# CL 36:4_36:5

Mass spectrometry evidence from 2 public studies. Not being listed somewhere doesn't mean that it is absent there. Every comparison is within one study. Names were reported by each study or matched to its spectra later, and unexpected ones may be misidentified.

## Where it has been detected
liver (Mus musculus) — 2 studies
adrenal gland (Mus musculus) — 1 study
brown adipose tissue (Mus musculus) — 1 study
kidney (Mus musculus) — 1 study
skeletal muscle (Mus musculus) — 1 study
small intestine (Mus musculus) — 1 study